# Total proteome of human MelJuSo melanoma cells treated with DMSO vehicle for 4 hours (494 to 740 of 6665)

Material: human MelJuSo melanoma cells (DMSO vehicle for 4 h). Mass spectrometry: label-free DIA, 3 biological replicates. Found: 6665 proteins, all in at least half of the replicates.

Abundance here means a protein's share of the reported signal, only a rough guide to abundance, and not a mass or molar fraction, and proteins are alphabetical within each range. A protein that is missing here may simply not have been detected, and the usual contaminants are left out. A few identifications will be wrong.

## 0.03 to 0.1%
gene	protein name
AARS1	Alanine--tRNA ligase, cytoplasmic
ACTN1	Alpha-actinin-1
ACTR3	Actin-related protein 3
ADSL	Adenylosuccinate lyase
ANP32E	Acidic leucine-rich nuclear phosphoprotein 32 family member E
ARF4	ADP-ribosylation factor 4
ATP5ME	ATP synthase F(0) complex subunit e, mitochondrial
ATP5PB	ATP synthase peripheral stalk subunit b, mitochondrial
ATP5PO	ATP synthase peripheral stalk subunit OSCP, mitochondrial
ATXN10	Ataxin-10
BSG	Basigin
BZW2	eIF5-mimic protein 1
CAPRIN1	Caprin-1
CBX3	Chromobox protein homolog 3
CIRBP	Cold-inducible RNA-binding protein
CLASP2	CLIP-associating protein 2
CORO1C	Coronin-1C
COX5B	Cytochrome c oxidase subunit 5B, mitochondrial
COX6B1	Cytochrome c oxidase subunit 6B1
DARS1	Aspartate--tRNA ligase, cytoplasmic
DAZAP1	DAZ-associated protein 1
DDX39B	Spliceosome RNA helicase DDX39B
DYNC1H1	Cytoplasmic dynein 1 heavy chain 1
EFTUD2	116 kDa U5 small nuclear ribonucleoprotein component
EIF1AX	Eukaryotic translation initiation factor 1A, X-chromosomal
EIF3E	Eukaryotic translation initiation factor 3 subunit E
EIF3F	Eukaryotic translation initiation factor 3 subunit F
EIF3H	Eukaryotic translation initiation factor 3 subunit H
EIF3L	Eukaryotic translation initiation factor 3 subunit L
EIF4B	Eukaryotic translation initiation factor 4B
ETF1	Eukaryotic peptide chain release factor subunit 1
EZR	Ezrin
FARSB	Phenylalanine--tRNA ligase beta subunit
FLNB	Filamin-B
FUBP1	Far upstream element-binding protein 1
GART	Trifunctional purine biosynthetic protein adenosine-3
GCN1	Stalled ribosome sensor GCN1
GOT1	Aspartate aminotransferase, cytoplasmic
HDAC2	Histone deacetylase 2
HDGF	Hepatoma-derived growth factor
HEXB	Beta-hexosaminidase subunit beta
HPRT1	Hypoxanthine-guanine phosphoribosyltransferase
IARS1	Isoleucine--tRNA ligase, cytoplasmic
LRPPRC	Leucine-rich PPR motif-containing protein, mitochondrial
MACROH2A1	Core histone macro-H2A.1
MAT2A	S-adenosylmethionine synthase isoform type-2
MCM7	DNA replication licensing factor MCM7
METAP2	Methionine aminopeptidase 2
MRPL12	Large ribosomal subunit protein bL12m
MRTO4	mRNA turnover protein 4 homolog
MYOF	Myoferlin
NDUFA13	NADH dehydrogenase [ubiquinone] 1 alpha subcomplex subunit 13
NDUFS8	NADH dehydrogenase [ubiquinone] iron-sulfur protein 8, mitochondrial
NSUN2	RNA cytosine C(5)-methyltransferase NSUN2
NUP62	Nuclear pore glycoprotein p62
PABPC4	Polyadenylate-binding protein 4
PDCD10	Programmed cell death protein 10
PFKP	ATP-dependent 6-phosphofructokinase, platelet type
PPA2	Inorganic pyrophosphatase 2, mitochondrial
PSMA2	Proteasome subunit alpha type-2
PSMC2	26S proteasome regulatory subunit 7
PSMC6	26S proteasome regulatory subunit 10B
PSMD12	26S proteasome non-ATPase regulatory subunit 12
PSMD3	26S proteasome non-ATPase regulatory subunit 3
PSME2	Proteasome activator complex subunit 2
PSPC1	Paraspeckle component 1
RAD23B	UV excision repair protein RAD23 homolog B
RPL10A	Large ribosomal subunit protein uL1
RPL39/RPL39P5	Large ribosomal subunit protein eL39
SCFD1	Sec1 family domain-containing protein 1
SF3B3	Splicing factor 3B subunit 3
SF3B6	Splicing factor 3B subunit 6
SFXN1	Sideroflexin-1
SGTA	Small glutamine-rich tetratricopeptide repeat-containing protein alpha
SH3BP1	SH3 domain-binding protein 1
SHMT2	Serine hydroxymethyltransferase, mitochondrial
SKP1	S-phase kinase-associated protein 1
SLC1A4	Neutral amino acid transporter A
SLC2A1	Solute carrier family 2, facilitated glucose transporter member 1
SLC7A5	Large neutral amino acids transporter small subunit 1
SNRPF	Small nuclear ribonucleoprotein F
SORT1	Sortilin
SRI	Sorcin
SRSF10	Serine/arginine-rich splicing factor 10
SRSF6	Serine/arginine-rich splicing factor 6
SSR4	Translocon-associated protein subunit delta
SUPT16H	FACT complex subunit SPT16
TARS1	Threonine--tRNA ligase 1, cytoplasmic
TCEA1	Transcription elongation factor A protein 1
THRAP3	Thyroid hormone receptor-associated protein 3
TMEM109	Voltage-gated monoatomic cation channel TMEM109
UBE2M	NEDD8-conjugating enzyme Ubc12
UBE2N	Ubiquitin-conjugating enzyme E2 N
WARS1	Tryptophan--tRNA ligase, cytoplasmic
XPO1	Exportin-1
XRN2	5'-3' exoribonuclease 2
YBX3/YBX1	Y-box-binding protein 3

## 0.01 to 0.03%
symbol	protein
ACLY	ATP-citrate synthase
ACP1	Low molecular weight phosphotyrosine protein phosphatase
ACTR2	Actin-related protein 2
AHSA1	Activator of 90 kDa heat shock protein ATPase homolog 1
ALDH1A3	Retinaldehyde dehydrogenase 3
ANXA7	Annexin A7
AP2M1	AP-2 complex subunit mu
API5	Apoptosis inhibitor 5
ARAP3	Arf-GAP with Rho-GAP domain, ANK repeat and PH domain-containing protein 3
ARCN1	Coatomer subunit delta
ARPC2	Actin-related protein 2/3 complex subunit 2
ARPC3	Actin-related protein 2/3 complex subunit 3
ARPC4	Actin-related protein 2/3 complex subunit 4
ARPC5	Actin-related protein 2/3 complex subunit 5
ATP6V1B1/ATP6V1B2	V-type proton ATPase subunit B, kidney isoform
ATXN2L	Ataxin-2-like protein
BRIX1	Ribosome biogenesis protein BRX1 homolog
BUB3	Mitotic checkpoint protein BUB3
CAPN2	Calpain-2 catalytic subunit
CAPZB	F-actin-capping protein subunit beta
CEP97	Centrosomal protein of 97 kDa
CHD4	Chromodomain-helicase-DNA-binding protein 4
CNBP	CCHC-type zinc finger nucleic acid binding protein
COLGALT1	Procollagen galactosyltransferase 1
COPB1	Coatomer subunit beta
CSNK2A1	Casein kinase II subunit alpha
CSTF2/CSTF2T	Cleavage stimulation factor subunit 2
CUTA	Protein CutA
DBNL	Drebrin-like protein
DDX18	ATP-dependent RNA helicase DDX18
DDX39A	ATP-dependent RNA helicase DDX39A
DDX41	Probable ATP-dependent RNA helicase DDX41
DDX46	Probable ATP-dependent RNA helicase DDX46
DHFR	Dihydrofolate reductase
DNAJC8	DnaJ homolog subfamily C member 8
EDC4	Enhancer of mRNA-decapping protein 4
EIF2S1	Eukaryotic translation initiation factor 2 subunit 1
EIF3D	Eukaryotic translation initiation factor 3 subunit D
EIF3G	Eukaryotic translation initiation factor 3 subunit G
EIF4E	Eukaryotic translation initiation factor 4E
EIF4G1	Eukaryotic translation initiation factor 4 gamma 1
ESD	S-formylglutathione hydrolase
ETFA	Electron transfer flavoprotein subunit alpha, mitochondrial
EXD2	Exonuclease 3'-5' domain-containing protein 2
FH	Fumarate hydratase, mitochondrial
GAR1	H/ACA ribonucleoprotein complex subunit 1
GBA1	Lysosomal acid glucosylceramidase
GFPT1	Glutamine--fructose-6-phosphate aminotransferase [isomerizing] 1
GGCT	Gamma-glutamylcyclotransferase
GLUD1	Glutamate dehydrogenase 1, mitochondrial
GMPS	GMP synthase [glutamine-hydrolyzing]
GNB2	Guanine nucleotide-binding protein G(I)/G(S)/G(T) subunit beta-2
GNL3	Guanine nucleotide-binding protein-like 3
HADH	Hydroxyacyl-coenzyme A dehydrogenase, mitochondrial
HADHA	Trifunctional enzyme subunit alpha, mitochondrial
HDLBP	Vigilin
HK1	Hexokinase-1
HNRNPA3	Heterogeneous nuclear ribonucleoprotein A3
HNRNPH2	Heterogeneous nuclear ribonucleoprotein H2
HNRNPUL2	Heterogeneous nuclear ribonucleoprotein U-like protein 2
HSD17B10	3-hydroxyacyl-CoA dehydrogenase type-2
IL24	Interleukin-24
IMMT	MICOS complex subunit MIC60
IPO4	Importin-4
IPO7	Importin-7
IQGAP1	Ras GTPase-activating-like protein IQGAP1
ITGB1	Integrin beta-1
ITM2B	Integral membrane protein 2B
KARS1	Lysine--tRNA ligase
KPNA5/KPNA6/KPNA1	Importin subunit alpha-6
LSM3	U6 snRNA-associated Sm-like protein LSm3
MANF	Mesencephalic astrocyte-derived neurotrophic factor
MAP1B	Microtubule-associated protein 1B
MARCKS	Myristoylated alanine-rich C-kinase substrate
MARS1	Methionine--tRNA ligase, cytoplasmic
MCM2	DNA replication licensing factor MCM2
MCM4	DNA replication licensing factor MCM4
MCM5	DNA replication licensing factor MCM5
MCM6	DNA replication licensing factor MCM6
MT2A	Metallothionein-2
NAT10	RNA cytidine acetyltransferase
NDUFA4	Cytochrome c oxidase subunit NDUFA4
NDUFS1	NADH-ubiquinone oxidoreductase 75 kDa subunit, mitochondrial
NDUFV2	NADH dehydrogenase [ubiquinone] flavoprotein 2, mitochondrial
NIPSNAP2	Protein NipSnap homolog 2
NPEPPS	Puromycin-sensitive aminopeptidase
NUP205	Nuclear pore complex protein Nup205
NUP35	Nucleoporin NUP35
NUP50	Nuclear pore complex protein Nup50
PAFAH1B3	Platelet-activating factor acetylhydrolase IB subunit alpha1
PBK	Lymphokine-activated killer T-cell-originated protein kinase
PDHB	Pyruvate dehydrogenase E1 component subunit beta, mitochondrial
PFDN2	Prefoldin subunit 2
PFDN5	Prefoldin subunit 5
PFN2	Profilin-2
PGM1	Phosphoglucomutase-1
PHLDA2	Pleckstrin homology-like domain family A member 2
POFUT1	GDP-fucose protein O-fucosyltransferase 1
POLD1	DNA polymerase delta catalytic subunit
POLR2H	DNA-directed RNA polymerases I, II, and III subunit RPABC3
PPIH	Peptidyl-prolyl cis-trans isomerase H
PPP2CA	Serine/threonine-protein phosphatase 2A catalytic subunit alpha isoform
PSMA5	Proteasome subunit alpha type-5
PSMB7	Proteasome subunit beta type-7
PSMC1	26S proteasome regulatory subunit 4
PSMC3	26S proteasome regulatory subunit 6A
PSMC5	26S proteasome regulatory subunit 8
PSMD1	26S proteasome non-ATPase regulatory subunit 1
PSMD14	26S proteasome non-ATPase regulatory subunit 14
PSMD7	26S proteasome non-ATPase regulatory subunit 7
RAB5C	Ras-related protein Rab-5C
RALY	RNA-binding protein Raly
RALYL	RNA-binding Raly-like protein
RANGAP1	Ran GTPase-activating protein 1
RBM14	RNA-binding protein 14
RBM8A	RNA-binding protein 8A
RCC1	Regulator of chromosome condensation
RCC2	Protein RCC2
RCN1	Reticulocalbin-1
RPA1	Replication protein A 70 kDa DNA-binding subunit
RPA2	Replication protein A 32 kDa subunit
RPA3	Replication protein A 14 kDa subunit
RPS29	Small ribosomal subunit protein uS14
RTCB	RNA-splicing ligase RtcB homolog
SARS1	Serine--tRNA ligase, cytoplasmic
SEPTIN7	Septin-7
SF3A3	Splicing factor 3A subunit 3
SF3B1	Splicing factor 3B subunit 1
SMS	Spermine synthase
SNRPA1	U2 small nuclear ribonucleoprotein A'
SNRPB2	U2 small nuclear ribonucleoprotein B''
SOX9	Transcription factor SOX-9
SPARC	SPARC
SPCS3	Signal peptidase complex subunit 3
SPRY2	Protein sprouty homolog 2
SRP68	Signal recognition particle subunit SRP68
SRRM2	Serine/arginine repetitive matrix protein 2
SRRT	Serrate RNA effector molecule homolog
SRSF11	Serine/arginine-rich splicing factor 11
SRSF9	Serine/arginine-rich splicing factor 9
SUMF2	Inactive C-alpha-formylglycine-generating enzyme 2
TALDO1	Transaldolase
TM9SF3	Transmembrane 9 superfamily member 3
TOMM22	Mitochondrial import receptor subunit TOM22 homolog
TOR1AIP1	Torsin-1A-interacting protein 1
TXNDC17	Thioredoxin domain-containing protein 17
UAP1	UDP-N-acetylhexosamine pyrophosphorylase
USP14	Ubiquitin carboxyl-terminal hydrolase 14
VAT1	Synaptic vesicle membrane protein VAT-1 homolog
VBP1	Prefoldin subunit 3